== Human plasma lipids in habitual vegans versus adults on a controlled omnivore diet ==

The vegans had eaten a vegan diet for at least six months and continued it at home. The omnivores ate a controlled omnivore diet in a research unit. Plasma was taken on day 5, before any antibiotic or bowel purge treatment.

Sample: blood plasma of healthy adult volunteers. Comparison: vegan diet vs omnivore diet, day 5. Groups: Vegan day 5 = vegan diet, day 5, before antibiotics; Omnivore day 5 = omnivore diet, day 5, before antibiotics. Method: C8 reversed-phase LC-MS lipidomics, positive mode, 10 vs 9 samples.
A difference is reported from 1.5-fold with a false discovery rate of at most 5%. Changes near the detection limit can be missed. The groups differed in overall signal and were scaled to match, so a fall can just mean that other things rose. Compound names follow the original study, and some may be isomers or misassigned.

Of 185 compounds compared, 8 were higher and 27 lower in “Vegan day 5” than in “Omnivore day 5”.

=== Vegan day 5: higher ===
LPE 18:1: 2.3x, 10/10 agree; LPC 18:1: 2x, 9/10 agree; PI 34:0: 1.8x, 9/10 agree; LPC 20:5: 1.8x, 9/10 agree; LPE 18:2: 1.7x, 8/10 agree; LPE 20:4: 1.7x, 9/10 agree; PE P-34:1 or PE O-34:2: 1.7x, 9/10 agree; PC P-34:0 or PC O-34:1: 1.6x, 10/10 agree.

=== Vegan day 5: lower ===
TG 51:0: 26x, 10/10 agree; TG 52:0: 9.7x, 10/10 agree; TG 51:1: 5.9x, 10/10 agree; TG 49:2: 4.9x, 10/10 agree; TG 50:0: 4.8x, 10/10 agree; TG 49:3: 4.3x, 10/10 agree; PE 36:0: 3.6x, 10/10 agree; TG 54:1: 3x, 10/10 agree; PE 34:0: 2.9x, 10/10 agree; TG 48:0: 2.9x, 10/10 agree; TG 56:1: 2.7x, 10/10 agree; TG 51:2: 2.6x, 10/10 agree; PE P-38:4 or PE O-38:5: 2.5x, 10/10 agree; PE P-36:4 or PE O-36:5: 2.5x, 10/10 agree; TG 55:2: 2.4x, 10/10 agree; TG 51:3: 2.4x, 10/10 agree; DG 36:1: 2.1x, 10/10 agree; PE P-40:6 or PE O-40:7: 2.1x, 10/10 agree; TG 52:1: 2.1x, 10/10 agree; PE P-38:2 or PE O-38:3: 2x, 10/10 agree; TG 53:3: 1.9x, 10/10 agree; PS 40:6: 1.9x, 10/10 agree.
TG 48:1: 1.8x, 8/10 agree; SM 18:1;O2/14:0: 1.7x, 10/10 agree; PC P-38:6 or PC O-38:7: 1.7x, 9/10 agree; TG 53:2: 1.6x, 10/10 agree; PE 38:2: 1.5x, 10/10 agree.

The largest differences are much lower triglycerides in vegans, especially odd-chain species such as TG 51:0 and TG 49:2. Odd-chain saturated fatty acids come largely from dairy and ruminant fat. Because vegans were self-selected and ate freely while the omnivores were fed in hospital, the groups differ in more than diet composition alone.